Xenopus tropicalis usp7 (Ubiquitin carboxyl-terminal hydrolase 7) [A0A6I8SNJ5]

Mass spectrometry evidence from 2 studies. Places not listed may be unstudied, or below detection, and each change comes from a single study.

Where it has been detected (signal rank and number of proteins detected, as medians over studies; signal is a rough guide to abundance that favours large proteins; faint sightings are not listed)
embryo — #480 of 1900 (1 study)
toe tip — #1100 of 2300 (1 study)
back skin — #1100 of 2100 (1 study)
toe tip with claw — #1100 of 2100 (1 study)